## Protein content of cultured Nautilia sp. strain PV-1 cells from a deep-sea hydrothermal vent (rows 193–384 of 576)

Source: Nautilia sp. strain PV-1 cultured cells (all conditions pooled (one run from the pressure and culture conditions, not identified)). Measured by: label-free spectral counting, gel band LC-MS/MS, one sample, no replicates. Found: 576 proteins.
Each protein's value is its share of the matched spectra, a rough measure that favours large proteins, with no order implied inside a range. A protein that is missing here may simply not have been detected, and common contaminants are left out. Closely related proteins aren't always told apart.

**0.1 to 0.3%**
- Acetyl-coenzyme A carboxylase carboxyl transferase subunit alpha (accA)
- Acetylglutamate kinase (argB)
- Argininosuccinate lyase (argH)
- Arginine biosynthesis bifunctional protein ArgJ (argJ)
- Arginine--tRNA ligase (argS)
- 3-dehydroquinate dehydratase (aroQ)
- Replicative DNA helicase (dnaB)
- Beta-ketoacyl-[acyl-carrier-protein] synthase III (fabH)
- Ferrous iron transport protein B (feoB)
- Signal recognition particle protein (ffh)
- Flagellar M-ring protein (fliF)
- Flagellar motor switch protein FliG (fliG)
- GTP cyclohydrolase 1 (folE)
- Cell division protein FtsA (ftsA)
- Glyceraldehyde-3-phosphate dehydrogenase (gap)
- Glycine--tRNA ligase alpha subunit (glyQ)
- Glutamate-1-semialdehyde 2,1-aminomutase (hemL)
- Coproporphyrinogen-III oxidase (hemN)
- Histidinol dehydrogenase (hisD)
- Dihydroxy-acid dehydratase (ilvD)
- Branched-chain-amino-acid aminotransferase (ilvE)
- Lon protease (lon)
- Saccharopine dehydrogenase (lys)
- GTP 3',8-cyclase (moaA)
- Endonuclease MutS2 (mutS2)
- Inositol monophosphatase family (NAMH_0052)
- DUF1931 family protein (NAMH_0106)
- Two-component regulator (NAMH_0204)
- ATP synthase F1, delta subunit (NAMH_0319)
- Protein TolB (NAMH_0327)
- Peptidyl-prolyl cis-trans isomerase (NAMH_0330)
- Chemotaxis protein ec 2.7.3 (NAMH_0361)
- ATPase associated with various cellular activities, AAA_3 (NAMH_0439)
- Mcp-domain signal transduction protein (NAMH_0441)
- Oligoendopeptidase F (NAMH_0499)
- DJ-1 (NAMH_0568)
- Transcriptional regulator, TetR family (NAMH_0571)
- Probable ABC transporter ATP-binding protein PEB1C (NAMH_0585)
- Methyl-accepting chemotaxis sensory transducer (NAMH_0656)
- ATP-grasp domain-containing protein (NAMH_0703)
- Plasma-membrane proton-efflux P-type ATPase (NAMH_0768)
- Succinate dehydrogenase flavoprotein subunit (NAMH_0814)
- Methyl-accepting chemotaxis sensory transducer (NAMH_0824)
- Ribosome hibernation promoting factor (NAMH_0838)
- RNA-binding protein KhpB N-terminal domain-containing protein (NAMH_0843)
- Mce related protein (NAMH_0855)
- Twin-arginine translocation pathway signal (NAMH_0875)
- diguanylate cyclase (NAMH_0895)
- 30S ribosomal protein S1 (NAMH_0911)
- Phenylacetate-coenzyme A ligase (NAMH_0989)
- Sodium/proline symporter (NAMH_0994)
- YfdX protein (NAMH_1027)
- Pilin biogenesis (NAMH_1109)
- Twitching motility protein (NAMH_1143)
- NADP-dependent malic enzyme (NAMH_1202)
- Uncharacterized protein (NAMH_1288)
- YfdX protein (NAMH_1322)
- Flagellar biosynthesis protein FlhF (NAMH_1350)
- DNA translocase FtsK (NAMH_1357)
- Long-chain-fatty-acid--CoA ligase (NAMH_1365)
- Phospho-2-dehydro-3-deoxyheptonate aldolase (NAMH_1412)
- Polysulfide reductase chain A (NAMH_1518)
- Spfh domain protein (NAMH_1558)
- Uncharacterized protein (NAMH_1651)
- Multidrug resistance protein msba (NAMH_1726)
- Peptidoglycan-associated lipoprotein (pal)
- Phenylalanine--tRNA ligase beta subunit (pheT)
- DNA polymerase I (polA)
- Peptide chain release factor 1 (prfA)
- Phosphate ABC transporter, ATP-binding protein (pstB)
- Phosphoribosylaminoimidazole-succinocarboxamide synthase (purC)
- Formate-dependent phosphoribosylglycinamide formyltransferase (purT)
- Formyltetrahydrofolate deformylase (purU)
- 6,7-dimethyl-8-ribityllumazine synthase (ribH)
- Ribonuclease J (rnj)
- Large ribosomal subunit protein uL2 (rplB)
- 50S ribosomal protein L3 (rplC)
- Large ribosomal subunit protein uL6 (rplF)
- Large ribosomal subunit protein uL22 (rplV)
- Large ribosomal subunit protein uL23 (rplW)
- Large ribosomal subunit protein uL29 (rpmC)
- Protein translocase subunit SecY (secY)
- Selenocysteine-specific elongation factor (selB)
- Arginine decarboxylase (speA)
- Threonine synthase (thrC)

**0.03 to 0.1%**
- Acetylornithine aminotransferase (argD)
- ATP synthase epsilon chain (atpC)
- Carbamoyl phosphate synthase small chain (carA)
- ATP-dependent Clp protease proteolytic subunit (clpP)
- Ni/Fe-hydrogenase, B-type cytochrome subunit (cybH)
- Cysteine--tRNA ligase (cysS)
- 4-hydroxy-tetrahydrodipicolinate reductase (dapB)
- Succinyl-diaminopimelate desuccinylase (dapE)
- Elongation factor P (efp)
- Flagellar hook protein FlgE (flgE)
- Ribosome-recycling factor (frr)
- UTP--glucose-1-phosphate uridylyltransferase (galU)
- Glutamate--tRNA ligase (gltX)
- Glycine--tRNA ligase beta subunit (glyS)
- Guanylate kinase (gmk)
- 2,3-bisphosphoglycerate-dependent phosphoglycerate mutase (gpmA)
- Co-chaperonin GroES (groS)
- Coproporphyrinogen III oxidase (hemG)
- 1-(5-phosphoribosyl)-5-[(5-phosphoribosylamino)methylideneamino] imidazole-4-carboxamide isomerase (hisA)
- Histidinol-phosphate aminotransferase (hisC)
- Bifunctional protein HldE (hldE)
- ATP-dependent protease subunit HslV (hslV)
- Translation initiation factor IF-3 (infC)
- Elongation factor 4 (lepA)
- 3-isopropylmalate dehydratase small subunit (leuD)
- DNA ligase (ligA)
- Acyl-[acyl-carrier-protein]--UDP-N-acetylglucosamine O-acyltransferase (lpxA)
- tRNA-2-methylthio-N(6)-dimethylallyladenosine synthase (miaB)
- tRNA modification GTPase MnmE (mnmE)
- Molybdopterin-guanine dinucleotide biosynthesis protein B (mobB)
- Putative pyrophosphorylase ModD (modD)
- UDP-N-acetylglucosamine 1-carboxyvinyltransferase (murA)
- Protein-export membrane protein SecG (NAMH_0070)
- Cytochrome bd oxidase subunit II (NAMH_0092)
- histidine kinase (NAMH_0248)
- Response regulator receiver domain protein (NAMH_0250)
- PfaP (NAMH_0290)
- Cobyrinic Acid a,c-diamide synthase (NAMH_0315)
- Stage 0 sporulation protein j (NAMH_0316)
- TPR repeat protein (NAMH_0329)
- Nucleoside diphosphate kinase (NAMH_0427)
- Homoserine dehydrogenase (NAMH_0468)
- TrkA-C (NAMH_0480)
- 2-nitropropane dioxygenase, NPD (NAMH_0510)
- Fibronectin, type III (NAMH_0516)
- Chaperone protein ClpB (NAMH_0608)
- Hydrogenase, EchA subunit (NAMH_0630)
- Chaperone ClpB (NAMH_0653)
- TPR domain protein (NAMH_0706)
- Ste24 endopeptidase (NAMH_0723)
- RNA-metabolising metallo-beta-lactamase (NAMH_0765)
- Pyruvate dehydrogenase E1 component beta subunit (NAMH_0771)
- ADP/GDP-polyphosphate phosphotransferase (NAMH_0785)
- Glycolate oxidase subunit glcd (NAMH_0817)
- ADP/GDP-polyphosphate phosphotransferase (NAMH_0823)
- NAD-glutamate dehydrogenase family protein (NAMH_0845)
- Acriflavin resistance protein (NAMH_0870)
- Anthranilate synthase component 1 (NAMH_0901)
- PpiC domain-containing protein (NAMH_0972)
- Lipoprotein (NAMH_0979)
- Hydrolase (NAMH_1022)
- CoB--CoM heterodisulfide reductase subunit B (NAMH_1051)
- 3-polyprenyl-4hydroxybenzoate decarboxylase (NAMH_1077)
- DNA helicase (NAMH_1081)
- N-terminal methylation (NAMH_1133)
- C-terminal fumarate hydratase, class I (NAMH_1232)
- Transcriptional regulator, MerR family (NAMH_1237)
- exoribonuclease II (NAMH_1259)
- Uncharacterized protein (NAMH_1266)
- Transglutaminase family protein (NAMH_1291)
- DNA polymerase III subunit alpha (NAMH_1334)
- Flagellar motor switch protein FliN (NAMH_1345)
- NADH-quinone oxidoreductase chain m (NAMH_1415)
- NAD(P)H-quinone oxidoreductase chain 5 (NAD(P)Hdehydrogenase I, chain 5) (NAMH_1416)
- Peptidase, U32 family (NAMH_1462)
- diguanylate cyclase (NAMH_1485)
- Polysulphide reductase, NrfD family (NAMH_1520)
- Carbohydrate isomerase, KpsF/GutQ family (NAMH_1590)
- Transporter (NAMH_1742)
- Protein required for attachment to host cells (NAMH_1804)
- Cytochrome c-type protein (napC)
- NADH-quinone oxidoreductase subunit H (nuoH)
- Transcription termination/antitermination protein NusG (nusG)
- Adenylosuccinate synthetase (purA)
- Phosphoribosylformylglycinamidine cyclo-ligase (purM)
- Phosphoribosylformylglycinamidine synthase subunit PurQ (purQ)
- Pyruvate kinase (pyk)
- Dihydroorotase (pyrC)
- Orotate phosphoribosyltransferase (pyrE)
- Uridylate kinase (pyrH)
- ADP-L-glycero-D-manno-heptose-6-epimerase (rfaD)
- 3,4-dihydroxy-2-butanone 4-phosphate synthase (ribB)
- Ribosome maturation factor RimP (rimP)
- Ribonuclease 3 (rnc)
- Large ribosomal subunit protein uL4 (rplD)
- Large ribosomal subunit protein uL13 (rplM)
- Large ribosomal subunit protein uL16 (rplP)
- Large ribosomal subunit protein bL17 (rplQ)
- Large ribosomal subunit protein bL19 (rplS)
- Small ribosomal subunit protein bS6 (rpsF)
- Small ribosomal subunit protein uS13 (rpsM)
- L-seryl-tRNA(Sec) selenium transferase (selA)
- Single-stranded DNA-binding protein (ssb)
- Anthranilate phosphoribosyltransferase (trpD)
- Tryptophan--tRNA ligase (trpS)
- Thioredoxin (trx)
- UvrABC system protein A (uvrA)